# Interferon regulatory factor 3 (Irf3) in Rattus norvegicus [F7EXX5]

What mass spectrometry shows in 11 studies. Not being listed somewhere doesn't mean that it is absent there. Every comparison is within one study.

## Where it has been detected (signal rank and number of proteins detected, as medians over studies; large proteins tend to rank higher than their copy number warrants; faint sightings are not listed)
- cochlea  #920 of 2000 (1 study)
- NR8383 cells  #2200 of 6000 (1 study)
- kidney  #2600 of 7600 (2 studies, 2300 to 2800)
- spinal cord  #2900 of 7100 (1 study)
- cardiomyocytes  #2500 of 4000 (1 study)
- primitive heart tube  #4100 of 7100 (1 study)
- heart primordium  #4100 of 7200 (1 study)
- bone marrow mesenchymal stromal cells  #4500 of 7300 (1 study)
- INS-1E cells  #6200 of 10000 (1 study)

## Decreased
- angiotumoroids of primary rat breast tumor cells co-cultured with adipose-derived microvascular fragments in low-attachment culture vs spheroids of rat adipose-derived microvascular fragments grown in low-attachment culture | angiotumoroid (tumor cells plus microvascular fragments) vs microvascular fragment spheroid | 2.1× (n=4)
- rat RCS chondrosarcoma cells | Torin1 vs untreated, wild type | 1.5× (n=4)

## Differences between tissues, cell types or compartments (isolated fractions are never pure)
- Rattus norvegicus INS-1E cells | cytoplasm vs total lysate | 2.1× higher (n=3)